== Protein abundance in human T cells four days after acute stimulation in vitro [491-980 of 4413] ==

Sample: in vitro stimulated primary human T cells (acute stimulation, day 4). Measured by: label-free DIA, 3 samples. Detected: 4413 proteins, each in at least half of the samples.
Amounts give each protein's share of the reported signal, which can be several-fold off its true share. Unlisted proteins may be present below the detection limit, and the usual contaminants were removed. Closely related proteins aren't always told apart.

491. CDK1; 0.037%
492. PSMD12; 0.037%
493. GSR; 0.037%
494. AIFM1; 0.037%
495. GLS; 0.037%
496. RFC4; 0.037%
497. ARHGEF1; 0.036%
498. ARPC3; 0.036%
499. KIF2A; 0.036%
500. EIF5; 0.036%
501. PRPF8; 0.036%
502. ACAT1; 0.036%
503. SLC7A5; 0.036%
504. RECQL; 0.036%
505. TNPO1; 0.036%
506. EIF2S2; 0.035%
507. ACOT7; 0.035%
508. LRRFIP1; 0.035%
509. RPS24; 0.035%
510. CPOX; 0.035%
511. SMC1A; 0.035%
512. EIF6; 0.035%
513. EIF4G2; 0.035%
514. GSTP1; 0.035%
515. TCEA1; 0.035%
516. NPM1; 0.034%
517. SARS1; 0.034%
518. PSMD6; 0.034%
519. PSMD4; 0.034%
520. SRP68; 0.034%
521. ARCN1; 0.034%
522. EVL; 0.034%
523. EIF2A; 0.034%
524. ADSS2; 0.034%
525. TUBB8; 0.034%
526. LBR; 0.034%
527. TPP2; 0.034%
528. KHSRP; 0.033%
529. U2AF2; 0.033%
530. TPM4; 0.033%
531. HAT1; 0.033%
532. SSBP1; 0.033%
533. PRKCSH; 0.033%
534. MSH6; 0.033%
535. EWSR1; 0.033%
536. HDGF; 0.033%
537. POLD1; 0.033%
538. LUC7L2; 0.033%
539. PSMC4; 0.033%
540. NCAPD2; 0.033%
541. PSMB2; 0.032%
542. ACADVL; 0.032%
543. CCAR2; 0.032%
544. PSMB3; 0.032%
545. CSDE1; 0.032%
546. HDLBP; 0.032%
547. FSCN1; 0.031%
548. RPS27; 0.031%
549. RRM1; 0.031%
550. MYO1G; 0.031%
551. SRPRB; 0.031%
552. MRTO4; 0.031%
553. VPS35; 0.031%
554. FUS; 0.031%
555. AIMP1; 0.03%
556. PSME3; 0.03%
557. DDX46; 0.03%
558. GNAI2; 0.03%
559. NDUFS1; 0.03%
560. NFKB2; 0.03%
561. FDPS; 0.03%
562. U2SURP; 0.03%
563. DNAJA1; 0.03%
564. NAPA; 0.03%
565. NME1; 0.03%
566. HPRT1; 0.03%
567. EIF3J; 0.03%
568. HNRNPH1; 0.03%
569. HNRNPF; 0.03%
570. EIF4E; 0.029%
571. HNRNPA3; 0.029%
572. IMMT; 0.029%
573. PRDX2; 0.029%
574. NSUN2; 0.029%
575. EIF4B; 0.029%
576. SEC24C; 0.029%
577. RAB43; 0.029%
578. PSMB9; 0.029%
579. PMPCB; 0.029%
580. LARP1; 0.029%
581. DNAJC7; 0.029%
582. PSMD14; 0.028%
583. GRK2; 0.028%
584. ECH1; 0.028%
585. MTHFD1L; 0.028%
586. DOCK2; 0.028%
587. USO1; 0.028%
588. FNBP1; 0.028%
589. SDHA; 0.028%
590. OXCT1; 0.028%
591. ERAP1; 0.028%
592. MANF; 0.028%
593. FLII; 0.027%
594. HARS1; 0.027%
595. SNRPD1; 0.027%
596. CD44; 0.027%
597. NUP205; 0.027%
598. RPN2; 0.027%
599. STOML2; 0.027%
600. UBE2M; 0.027%
601. PPM1G; 0.027%
602. GTF2I; 0.027%
603. BTF3; 0.027%
604. ACADM; 0.027%
605. DDX42; 0.027%
606. GBP2; 0.027%
607. TXNL1; 0.026%
608. LASP1; 0.026%
609. VCL; 0.026%
610. EIF3H; 0.026%
611. DDX6; 0.026%
612. ZC3HAV1; 0.026%
613. NUP54; 0.026%
614. ERP44; 0.026%
615. SRSF7; 0.026%
616. CASP3; 0.026%
617. CDV3; 0.026%
618. PGM1; 0.026%
619. OGDH; 0.026%
620. OTUB1; 0.026%
621. EFTUD2; 0.026%
622. SRRT; 0.026%
623. PPA2; 0.026%
624. PSMA5; 0.026%
625. EIF3G; 0.026%
626. SEPTIN1; 0.026%
627. PSMD7; 0.025%
628. EIF3F; 0.025%
629. NAP1L4; 0.025%
630. ACAA2; 0.025%
631. SLIRP; 0.025%
632. PDAP1; 0.025%
633. ATP2A2; 0.025%
634. FAM162A; 0.025%
635. NCAPG; 0.024%
636. TES; 0.024%
637. IL16; 0.024%
638. CAB39; 0.024%
639. CARMIL2; 0.024%
640. PDCD10; 0.024%
641. LMNB2; 0.024%
642. MAT2B; 0.024%
643. AKR1A1; 0.024%
644. SERPINB9; 0.024%
645. ALDH9A1; 0.024%
646. BZW2; 0.023%
647. SAE1; 0.023%
648. CBX3; 0.023%
649. NOP2; 0.023%
650. UCHL5; 0.023%
651. FKBP5; 0.023%
652. RANBP2; 0.023%
653. DIS3; 0.023%
654. KIF5B; 0.023%
655. PSMD8; 0.023%
656. IDH2; 0.023%
657. AK2; 0.023%
658. GBP1; 0.023%
659. RTN4; 0.023%
660. SFXN3; 0.023%
661. ZYX; 0.023%
662. GLRX3; 0.022%
663. CARS1; 0.022%
664. API5; 0.022%
665. GFPT1; 0.022%
666. PABPC4; 0.022%
667. TTLL12; 0.022%
668. CRYBG1; 0.022%
669. MAP4; 0.022%
670. DLAT; 0.022%
671. MVP; 0.022%
672. DRG1; 0.022%
673. IRF4; 0.022%
674. CPSF6; 0.022%
675. NONO; 0.022%
676. TPM1; 0.022%
677. LMAN1; 0.022%
678. THOP1; 0.022%
679. PSMB4; 0.022%
680. NPEPPS; 0.022%
681. RHOG; 0.022%
682. PDHA1; 0.022%
683. XPO5; 0.022%
684. CD5; 0.021%
685. HNRNPUL1; 0.021%
686. ZAP70; 0.021%
687. DOCK8; 0.021%
688. UBR4; 0.021%
689. UBA2; 0.021%
690. SNRPE; 0.021%
691. PPP1CA; 0.021%
692. QSOX2; 0.021%
693. AP3M1; 0.021%
694. COPS4; 0.021%
695. ENO3; 0.021%
696. UBE2N; 0.021%
697. DAZAP1; 0.021%
698. CPNE1; 0.021%
699. MTAP; 0.021%
700. MTDH; 0.021%
701. BLMH; 0.021%
702. GNB1; 0.02%
703. HNRNPAB; 0.02%
704. LCP2; 0.02%
705. LIG1; 0.02%
706. ATP5PB; 0.02%
707. SSR4; 0.02%
708. ATP6V1B2; 0.02%
709. ARF4; 0.02%
710. LIMA1; 0.02%
711. ATP5MG; 0.02%
712. STK26; 0.02%
713. LAMP1; 0.02%
714. PPP1R7; 0.02%
715. SEPTIN2; 0.02%
716. ABCF2; 0.02%
717. SF1; 0.02%
718. ACAT2; 0.02%
719. ATP1B3; 0.02%
720. IDH3A; 0.02%
721. MTHFD2; 0.02%
722. CHMP4B; 0.02%
723. SARNP; 0.02%
724. FKBP3; 0.02%
725. NAA10; 0.02%
726. IMPA1; 0.02%
727. PARK7; 0.02%
728. ADH5; 0.02%
729. GLOD4; 0.02%
730. RPS21; 0.02%
731. AIP; 0.02%
732. SF3A3; 0.02%
733. CCT6B; 0.02%
734. FLNB; 0.019%
735. SDHB; 0.019%
736. SMC3; 0.019%
737. GSPT1; 0.019%
738. USP7; 0.019%
739. LETM1; 0.019%
740. AGPS; 0.019%
741. UGGT1; 0.019%
742. NUDCD1; 0.019%
743. WDR77; 0.019%
744. CPNE3; 0.019%
745. CHCHD3; 0.019%
746. PPP5C; 0.019%
747. MCMBP; 0.019%
748. TOP1; 0.019%
749. ITGAL; 0.019%
750. DHFR; 0.019%
751. RFC2; 0.019%
752. PMVK; 0.019%
753. MACF1; 0.019%
754. SRPRA; 0.019%
755. SSR1; 0.019%
756. PFDN2; 0.019%
757. XPOT; 0.019%
758. AKR1B1; 0.019%
759. TXNDC5; 0.019%
760. EIF3M; 0.019%
761. CDC42; 0.019%
762. UPF1; 0.019%
763. EFHD2; 0.019%
764. SEC22B; 0.019%
765. EIF4A3; 0.018%
766. EHD1; 0.018%
767. PI4KA; 0.018%
768. TAP2; 0.018%
769. STT3A; 0.018%
770. PSMD5; 0.018%
771. HLA-G; 0.018%
772. EEF1B2; 0.018%
773. CAPG; 0.018%
774. SRP9; 0.018%
775. RAB27A; 0.018%
776. PDHB; 0.018%
777. SNRPB; 0.018%
778. GMPPB; 0.018%
779. PRRC2C; 0.018%
780. IFI16; 0.018%
781. MT-CO2; 0.018%
782. SLC1A5; 0.018%
783. AIMP2; 0.018%
784. TSR1; 0.018%
785. RAB14; 0.018%
786. DCTN1; 0.017%
787. DPP3; 0.017%
788. ESD; 0.017%
789. HSP90AB2P; 0.017%
790. MTA2; 0.017%
791. CYP51A1; 0.017%
792. LCK; 0.017%
793. PLP2; 0.017%
794. OAT; 0.017%
795. UCK2; 0.017%
796. TIMM44; 0.017%
797. RPL28; 0.017%
798. EIF2AK2; 0.017%
799. CAT; 0.017%
800. RBM8A; 0.017%
801. PFKL; 0.017%
802. SRP72; 0.017%
803. MYBBP1A; 0.017%
804. HADH; 0.017%
805. TOMM70; 0.017%
806. ATXN10; 0.017%
807. CTSD; 0.017%
808. STAT3; 0.017%
809. DTYMK; 0.017%
810. FTL; 0.017%
811. CHORDC1; 0.017%
812. DECR1; 0.017%
813. PGM2; 0.016%
814. PSMB6; 0.016%
815. PDS5A; 0.016%
816. NRDC; 0.016%
817. PAFAH1B1; 0.016%
818. TBCB; 0.016%
819. SEC61B; 0.016%
820. CUL2; 0.016%
821. P4HA1; 0.016%
822. HSD17B4; 0.016%
823. SCAMP3; 0.016%
824. NAE1; 0.016%
825. PRMT5; 0.016%
826. MATR3; 0.016%
827. FMNL1; 0.016%
828. UBAP2L; 0.016%
829. GNAI3; 0.016%
830. GFUS; 0.016%
831. NAA50; 0.016%
832. PLAA; 0.016%
833. RPL19; 0.016%
834. TCERG1; 0.016%
835. ARF6; 0.016%
836. DDX3X; 0.016%
837. IVNS1ABP; 0.015%
838. RABL3; 0.015%
839. SNX1; 0.015%
840. GLO1; 0.015%
841. PRPF19; 0.015%
842. UGP2; 0.015%
843. BAX; 0.015%
844. NFKB1; 0.015%
845. MRPS9; 0.015%
846. SEPTIN6; 0.015%
847. ARL6IP5; 0.015%
848. DOCK10; 0.015%
849. PITPNB; 0.015%
850. STK10; 0.015%
851. EHD4; 0.015%
852. VBP1; 0.015%
853. SLC25A6; 0.015%
854. TOR1AIP1; 0.015%
855. ACP1; 0.015%
856. ATXN2L; 0.015%
857. HSP90AB4P; 0.015%
858. ELAVL1; 0.015%
859. EIF3K; 0.015%
860. GRAP2; 0.015%
861. SRSF6; 0.015%
862. FAH; 0.015%
863. UMPS; 0.015%
864. DPYSL2; 0.015%
865. SRP54; 0.015%
866. EDF1; 0.014%
867. RPIA; 0.014%
868. SEC61A1; 0.014%
869. SPCS2; 0.014%
870. RBM25; 0.014%
871. EIF1AX; 0.014%
872. ARPC5L; 0.014%
873. RPL38; 0.014%
874. RBM12; 0.014%
875. NDUFV1; 0.014%
876. DNM1L; 0.014%
877. PRPF6; 0.014%
878. IQGAP2; 0.014%
879. PLS1; 0.014%
880. UBE2L3; 0.014%
881. SMAP2; 0.014%
882. PMPCA; 0.014%
883. DNAJC9; 0.014%
884. GFM1; 0.014%
885. MAPK1; 0.014%
886. SURF4; 0.014%
887. RBM14; 0.014%
888. GALM; 0.014%
889. DEK; 0.014%
890. TXNRD1; 0.014%
891. NUCB1; 0.014%
892. CD74; 0.014%
893. SERPINB1; 0.014%
894. TWF2; 0.014%
895. IDH1; 0.014%
896. NDUFS3; 0.014%
897. CD48; 0.014%
898. PPAT; 0.014%
899. RPL22L1; 0.014%
900. PDCD4; 0.014%
901. DNPEP; 0.014%
902. TXLNA; 0.014%
903. KYAT3; 0.014%
904. SEC23B; 0.014%
905. DNAJB11; 0.014%
906. PTPA; 0.014%
907. KIF11; 0.014%
908. RAB18; 0.014%
909. DHCR7; 0.014%
910. ANP32B; 0.013%
911. TCOF1; 0.013%
912. OAS2; 0.013%
913. RAP1GDS1; 0.013%
914. DNAJB1; 0.013%
915. SRP14; 0.013%
916. UBA3; 0.013%
917. AGK; 0.013%
918. KPNA6; 0.013%
919. RDH11; 0.013%
920. VPS26A; 0.013%
921. SEC31A; 0.013%
922. CYFIP2; 0.013%
923. IARS2; 0.013%
924. FAM98B; 0.013%
925. C1QBP; 0.013%
926. RAB21; 0.013%
927. SPCS3; 0.013%
928. CPT1A; 0.013%
929. RAC1; 0.013%
930. NUDT5; 0.013%
931. GRPEL1; 0.013%
932. AP1M1; 0.013%
933. GLG1; 0.013%
934. PPP2R2A; 0.013%
935. NUP155; 0.013%
936. CD3E; 0.013%
937. SH3BP1; 0.013%
938. NUP50; 0.013%
939. LYAR; 0.013%
940. TOMM40; 0.013%
941. NIT2; 0.012%
942. RFC5; 0.012%
943. PRPF31; 0.012%
944. TMEM33; 0.012%
945. SCP2; 0.012%
946. PAK2; 0.012%
947. WIPF1; 0.012%
948. KLC2; 0.012%
949. PTPN1; 0.012%
950. ELAC2; 0.012%
951. DYNC1LI1; 0.012%
952. RPL37A; 0.012%
953. TMED9; 0.012%
954. TMOD3; 0.012%
955. SUCLA2; 0.012%
956. PLCG1; 0.012%
957. CAPN1; 0.012%
958. PPP6R1; 0.012%
959. OGFR; 0.012%
960. RRP1B; 0.012%
961. JPT2; 0.012%
962. AP2A1; 0.012%
963. TECR; 0.012%
964. ANXA4; 0.012%
965. SLK; 0.012%
966. RAB4B; 0.012%
967. MTREX; 0.012%
968. PCNP; 0.012%
969. AP1B1; 0.012%
970. CSNK2A1; 0.012%
971. HNRNPL; 0.012%
972. GEMIN5; 0.012%
973. RSL1D1; 0.012%
974. PTBP1; 0.012%
975. THEMIS; 0.012%
976. PREP; 0.012%
977. PGAM5; 0.012%
978. GNB2; 0.012%
979. CBR3; 0.012%
980. IDE; 0.012%